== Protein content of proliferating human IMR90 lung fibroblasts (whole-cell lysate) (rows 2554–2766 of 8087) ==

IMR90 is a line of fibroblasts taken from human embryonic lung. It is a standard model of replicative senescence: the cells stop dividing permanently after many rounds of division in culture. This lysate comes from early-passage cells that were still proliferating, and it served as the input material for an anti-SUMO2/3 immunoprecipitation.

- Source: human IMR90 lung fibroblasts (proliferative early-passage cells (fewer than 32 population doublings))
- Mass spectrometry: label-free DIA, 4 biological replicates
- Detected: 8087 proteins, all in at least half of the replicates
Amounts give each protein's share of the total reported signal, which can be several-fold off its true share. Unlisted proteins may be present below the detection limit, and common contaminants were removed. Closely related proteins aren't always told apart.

- ACD | 37 ppm
- STUB1 | 37 ppm
- BOD1L1 | 37 ppm
- PAK4 | 37 ppm
- PPFIBP1 | 37 ppm
- SCAF8 | 37 ppm
- BCAR1 | 37 ppm
- SF3B5 | 37 ppm
- PTTG1IP | 37 ppm
- NUDCD3 | 37 ppm
- FHL3 | 37 ppm
- HSPG2 | 37 ppm
- CDC42EP4 | 37 ppm
- SPECC1 | 37 ppm
- NCAPH | 37 ppm
- CHMP6 | 37 ppm
- FNDC3A | 37 ppm
- PHLDA1 | 36 ppm
- PEX14 | 36 ppm
- POGLUT2 | 36 ppm
- GATD1 | 36 ppm
- TBCC | 36 ppm
- MPST | 36 ppm
- ADPRS | 36 ppm
- EIF2B2 | 36 ppm
- CISD2 | 36 ppm
- HSPB8 | 36 ppm
- SELENBP1 | 36 ppm
- MRPL10 | 36 ppm
- STXBP1 | 36 ppm
- DNAJC10 | 36 ppm
- PTP4A2 | 36 ppm
- CIP2A | 36 ppm
- RTL8C | 36 ppm
- PUS3 | 36 ppm
- DNPEP | 36 ppm
- CEP250 | 36 ppm
- FHIP2A | 36 ppm
- MGLL | 36 ppm
- SFXN3 | 36 ppm
- IMPA1 | 36 ppm
- MPHOSPH6 | 36 ppm
- LRRC15 | 36 ppm
- GALK1 | 36 ppm
- DCPS | 36 ppm
- LANCL1 | 36 ppm
- MPZL1 | 36 ppm
- DIXDC1 | 36 ppm
- CCN1 | 36 ppm
- CC2D1A | 36 ppm
- TRAM2 | 36 ppm
- HTATSF1 | 36 ppm
- GHITM | 36 ppm
- SNRNP70 | 36 ppm
- NT5DC3 | 36 ppm
- GOSR2 | 36 ppm
- TAPBP | 36 ppm
- OGFR | 36 ppm
- SEC16A | 36 ppm
- GULP1 | 36 ppm
- C9orf78 | 36 ppm
- RAD50 | 36 ppm
- SYNE2 | 36 ppm
- ARFGEF2 | 36 ppm
- NOL7 | 36 ppm
- PATL1 | 36 ppm
- LAMTOR3 | 36 ppm
- MPRIP | 36 ppm
- UBTF | 35 ppm
- SMCHD1 | 35 ppm
- GPAT4 | 35 ppm
- GPR37 | 35 ppm
- SNF8 | 35 ppm
- COL2A1 | 35 ppm
- TMEM97 | 35 ppm
- SLC25A13 | 35 ppm
- PWP2 | 35 ppm
- MRPL18 | 35 ppm
- RAD54L2 | 35 ppm
- SERINC3 | 35 ppm
- KDM2A | 35 ppm
- NDUFC2 | 35 ppm
- NIT2 | 35 ppm
- POLDIP2 | 35 ppm
- GIT1 | 35 ppm
- NDUFS6 | 35 ppm
- EPN1 | 35 ppm
- GATAD2B | 35 ppm
- MRPL28 | 35 ppm
- SYNJ1 | 35 ppm
- MFN2 | 35 ppm
- MYD88 | 35 ppm
- MRPS17 | 35 ppm
- GOPC | 35 ppm
- PBXIP1 | 35 ppm
- UBA7 | 35 ppm
- FNDC3B | 35 ppm
- GGH | 35 ppm
- H2BC1 | 35 ppm
- LSM1 | 35 ppm
- CLP1 | 35 ppm
- ANKHD1 | 35 ppm
- CDK4 | 35 ppm
- POMT2 | 35 ppm
- MRPS26 | 35 ppm
- MYCBP | 35 ppm
- COMMD4 | 35 ppm
- KYAT3 | 35 ppm
- LNPEP | 34 ppm
- GRK2 | 34 ppm
- ARID1A | 34 ppm
- GOLGA4 | 34 ppm
- PLRG1 | 34 ppm
- LSG1 | 34 ppm
- SCAMP2 | 34 ppm
- POLDIP3 | 34 ppm
- POLR2M | 34 ppm
- SLC44A2 | 34 ppm
- COG6 | 34 ppm
- RAB13 | 34 ppm
- PFDN5 | 34 ppm
- ZFR | 34 ppm
- LAMTOR4 | 34 ppm
- RABGAP1 | 34 ppm
- TRMT10C | 34 ppm
- EXOC4 | 34 ppm
- TIMP1 | 34 ppm
- AAAS | 34 ppm
- CPT1A | 34 ppm
- DCUN1D1 | 34 ppm
- LRRC8A | 34 ppm
- WDR12 | 34 ppm
- EXOSC9 | 34 ppm
- ZFYVE16 | 34 ppm
- GPX1 | 34 ppm
- HDAC7 | 34 ppm
- ZPR1 | 34 ppm
- MED25 | 34 ppm
- PKN2 | 34 ppm
- AKR1C1 | 34 ppm
- PLCG1 | 34 ppm
- UBE2R2 | 34 ppm
- NDUFA8 | 34 ppm
- NOL6 | 34 ppm
- SMAP1 | 34 ppm
- HDAC1 | 34 ppm
- SMARCB1 | 34 ppm
- MRPL37 | 34 ppm
- MRPL14 | 34 ppm
- UCHL5 | 34 ppm
- YARS2 | 34 ppm
- DHX38 | 34 ppm
- TCF25 | 34 ppm
- SLC37A3 | 34 ppm
- CDC42EP1 | 34 ppm
- RNF40 | 33 ppm
- FARP1 | 33 ppm
- VAMP5 | 33 ppm
- TCAF1 | 33 ppm
- TAF7 | 33 ppm
- JPT2 | 33 ppm
- PROCR | 33 ppm
- ATP8B1 | 33 ppm
- CSNK1E | 33 ppm
- AMFR | 33 ppm
- MINK1 | 33 ppm
- VPS41 | 33 ppm
- NAB2 | 33 ppm
- YLPM1 | 33 ppm
- MLH1 | 33 ppm
- CDK2 | 33 ppm
- FRYL | 33 ppm
- LSM2 | 33 ppm
- TMTC3 | 33 ppm
- SLAIN2 | 33 ppm
- ECM1 | 33 ppm
- ATP5MK | 33 ppm
- BRAT1 | 33 ppm
- PPP2R5C | 33 ppm
- PCDHGC3 | 33 ppm
- DNAJC5 | 33 ppm
- NRP1 | 33 ppm
- NDFIP1 | 33 ppm
- PHAX | 33 ppm
- ARID5B | 33 ppm
- MRPL24 | 33 ppm
- NIFK | 33 ppm
- NXF1 | 33 ppm
- RRP9 | 33 ppm
- UBXN4 | 33 ppm
- TMX4 | 33 ppm
- UBE4A | 33 ppm
- RAF1 | 33 ppm
- FAHD2A | 33 ppm
- TRIP11 | 33 ppm
- SLC12A2 | 33 ppm
- VAT1L | 33 ppm
- LSM6 | 33 ppm
- MT-CO1 | 33 ppm
- DHX29 | 33 ppm
- RUFY1 | 33 ppm
- LIMD1 | 33 ppm
- ACOT1 | 33 ppm
- HAGH | 33 ppm
- SMG6 | 33 ppm
- PARP4 | 33 ppm
- GPSM1 | 33 ppm
- USP39 | 33 ppm
- ACSL1 | 32 ppm
- ACP2 | 32 ppm
- UBE3C | 32 ppm
- TYMS | 32 ppm
- ELOVL5 | 32 ppm